# Os08g0192900 Nucleolin 1 in Oryza sativa [Q6Z1C0]

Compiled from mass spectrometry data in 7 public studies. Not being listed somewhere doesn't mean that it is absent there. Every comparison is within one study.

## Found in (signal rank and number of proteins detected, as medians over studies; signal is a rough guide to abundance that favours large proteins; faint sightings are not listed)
  cultured cells; rank 280 of 1900 (1 study)
  leaf (Oryza sativa with Magnaporthe oryzae); rank 710 of 2300 (1 study)
  shoot (Oryza sativa with Rhizoctonia solani); rank 2400 of 4300 (1 study)
  leaf; rank 3100 of 6800 (4 studies, 650 to 4200)
  shoot; rank 2800 of 4300 (1 study)
  seed; rank 3300 of 6000 (1 study)

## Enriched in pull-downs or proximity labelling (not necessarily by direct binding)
  pull-downs from native extracts of 2-week-old rice seedlings; pull-down from GPX1-overexpressing line vs wild type: 20× (n=3)

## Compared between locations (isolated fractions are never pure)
  Oryza sativa; seed vs leaf: 1.6× lower (n=3)